Title: Tex33, LOC686841 protein in Rattus norvegicus

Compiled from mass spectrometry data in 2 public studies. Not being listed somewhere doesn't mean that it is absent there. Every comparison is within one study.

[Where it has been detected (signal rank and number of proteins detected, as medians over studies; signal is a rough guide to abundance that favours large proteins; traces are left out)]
- spermatids [no. 510 of 4200 (1 study)]
- spermatocytes [no. 730 of 4300 (1 study)]
- lung [no. 3100 of 5100 (1 study)]

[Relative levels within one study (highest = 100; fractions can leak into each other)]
- testis 100, lung 26